== Escherichia coli 4-alpha-glucanotransferase (malQ) ==

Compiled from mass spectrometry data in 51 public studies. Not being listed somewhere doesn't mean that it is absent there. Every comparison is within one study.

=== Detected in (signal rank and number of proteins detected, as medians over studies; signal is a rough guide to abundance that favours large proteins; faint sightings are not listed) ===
* cultured cells (Escherichia coli with Escherichia virus T7) — rank 640 of 2700 (1 study)
* cultured cells (Escherichia coli with Piromyces finnis) — rank 490 of 1600 (1 study)
* adhered cells — rank 550 of 950 (1 study)
* cultured cells — rank 810 of 1900 (42 studies, middle half 620 to 1000)
* biofilm — rank 1200 of 2100 (2 studies, 900 to 1500)
* cultured cells (Escherichia coli with Escherichia phage hildybeyeler) — rank 1500 of 2400 (1 study)

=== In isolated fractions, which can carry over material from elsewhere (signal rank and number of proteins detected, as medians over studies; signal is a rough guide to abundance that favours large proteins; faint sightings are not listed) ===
* cultured cells, insoluble fraction — rank 210 of 1100 (1 study)
* cultured cells, membrane vesicles, gradient fraction 2 — rank 190 of 760 (1 study)

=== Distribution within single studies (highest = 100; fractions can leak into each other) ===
* fractions of cultured cells: membrane vesicles, gradient fraction 2 100, membrane vesicles, gradient fraction 11 48, membrane vesicles, gradient fraction 3 41, membrane vesicles 39, down to membrane vesicles, gradient fraction 4 23

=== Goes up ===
* periplasmic hGH production (Hbp signal peptide) vs empty vector, in Escherichia coli W3110 Δrha cells carrying a rhamnose-inducible expression vector, grown in LB: 3.1-fold (n=3)
* lon E240K suppressor vs rnpA49 parent, both at 30 C, in Escherichia coli K-12 MG1655 cultures: 2.7-fold (n=2)
* lon E240K suppressor vs rnpA49 parent, both at 40 C, in Escherichia coli K-12 MG1655 cultures: 1.8-fold (n=2)
* 5x rnpA49 amplification vs rnpA49 parent, both at 30 C, in Escherichia coli K-12 MG1655 cultures: 4.5-fold (n=2)
* 5x rnpA49 amplification vs rnpA49 parent, both at 40 C, in Escherichia coli K-12 MG1655 cultures: 1.4-fold (n=2)
* 0.05 mM IPTG vs no IPTG, phaB plasmid, in engineered E. coli strain MX203 cultures: 1.6-fold (n=3)

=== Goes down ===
* dnaKJ deletion vs wild type, in Escherichia coli MG1655 cells grown in LB: 3.4-fold (n=2)
* dnaKJ and lon deletion vs wild type, in Escherichia coli MG1655 cells grown in LB: 5-fold (n=2)
* ssrA deletion vs wild type, both with pMW118 vector, in Escherichia coli BW25113 cultures carrying the pMW118 vector: 1.6-fold (n=3)
* ssrA deletion vs wild type, mid-log in LB, in Escherichia coli MG1655 cultures: 1.6-fold (n=3)
* editing-deficient IleRS vs wild-type IleRS, both with clpB deletion and valine added, in Escherichia coli K-12 cells: 2-fold (n=4)
* editing-deficient IleRS vs wild-type IleRS, both with clpB deletion and norvaline added, in Escherichia coli K-12 cells: 1.7-fold (n=4)
* valine added vs no addition, editing-deficient IleRS with clpB deletion, in Escherichia coli K-12 cells: 2.1-fold (n=4)
* norvaline added vs no addition, editing-deficient IleRS with clpB deletion, in Escherichia coli K-12 cells: 2-fold (n=4); this study has 2 more such comparisons
* 90 min outgrowth vs stationary phase (0 min), in Escherichia coli K-12 cells growing in LB: 6.1-fold (n=2)
* hfq deletion vs wild type, in Escherichia coli K-12 MG1655 cells grown in Gutnick minimal medium and nitrogen-starved for 24 h: 2.3-fold (n=3)
* nitroxoline-resistant mutant M1 vs wild type, in Escherichia coli ATCC 25922 grown to early stationary phase in Mueller-Hinton broth: 4-fold (n=4)
* nitroxoline-resistant mutant M7 vs wild type, in Escherichia coli ATCC 25922 grown to early stationary phase in Mueller-Hinton broth: 3.9-fold (n=4)
* nitroxoline-resistant mutant M10 vs wild type, in Escherichia coli ATCC 25922 grown to early stationary phase in Mueller-Hinton broth: 9.1-fold (n=4)
* recA deletion vs wild type, both treated with ciprofloxacin, in Escherichia coli ATCC 25922 cultures in LB medium: 2-fold (n=6)
* recA deletion vs wild type, both treated with ciprofloxacin, in Escherichia coli clinical isolate FI14 cultures in LB medium: 1.7-fold (n=6)